**Arabidopsis thaliana ABCB15 – ABC transporter B family member 15**

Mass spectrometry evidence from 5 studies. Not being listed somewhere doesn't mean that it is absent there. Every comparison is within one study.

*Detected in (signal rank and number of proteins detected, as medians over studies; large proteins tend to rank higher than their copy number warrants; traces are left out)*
embryo	#810 of 1900 (1 study)
seedling	#3500 of 5000 (1 study)
root	#4200 of 6200 (2 studies, 2900 to 5500)

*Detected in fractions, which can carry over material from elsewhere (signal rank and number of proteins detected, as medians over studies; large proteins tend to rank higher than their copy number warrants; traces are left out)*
root, plasma membrane	#480 of 4800 (1 study)